## OTUB1 (Ubiquitin thioesterase), Felis catus

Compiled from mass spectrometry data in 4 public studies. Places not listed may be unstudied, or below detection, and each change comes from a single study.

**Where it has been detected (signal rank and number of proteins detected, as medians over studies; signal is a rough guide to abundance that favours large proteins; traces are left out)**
oocytes  rank 260 of 3200 (1 study)
brain  rank 630 of 1300 (1 study)
skeletal muscle  rank 1000 of 2100 (1 study)
renal medulla  rank 1500 of 2400 (1 study)